# Chlamydomonas reinhardtii CHLRE_02g077750v5, Flagellar associated protein

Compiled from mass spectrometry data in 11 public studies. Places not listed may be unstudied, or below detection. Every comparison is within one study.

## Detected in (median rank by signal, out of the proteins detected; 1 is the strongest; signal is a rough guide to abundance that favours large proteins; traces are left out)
- cultured cells [#1200 of 2700 (9 studies, middle half 1100 to 1400)]

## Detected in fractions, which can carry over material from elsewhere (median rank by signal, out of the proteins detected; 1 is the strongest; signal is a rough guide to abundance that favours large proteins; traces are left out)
- cultured cells, extracellular vesicles [#56 of 1400 (1 study)]
- cultured cells, thylakoids [#420 of 2200 (1 study)]

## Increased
- Chlamydomonas reinhardtii CC-4349 cells grown photoautotrophically; very low CO2 (24 h) vs high CO2, in wild type: 2.3-fold (n=6)